**OAF Out at first protein homolog in Macaca mulatta [F6V7A9]**

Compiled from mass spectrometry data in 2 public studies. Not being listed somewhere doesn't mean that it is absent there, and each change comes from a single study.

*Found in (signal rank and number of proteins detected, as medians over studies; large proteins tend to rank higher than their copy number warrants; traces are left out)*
• cerebrospinal fluid	rank 330 of 750 (1 study)
• aortic arch	rank 2200 of 4800 (1 study)
• cecum	rank 4100 of 6500 (1 study)

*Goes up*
• elderly (23-27 years) vs juvenile (3 years), in aortic arch of female rhesus macaques: 5.5× (n=4)
• elderly (23-27 years) vs young adult (7-8 years), in aortic arch of female rhesus macaques: 4.1× (n=4)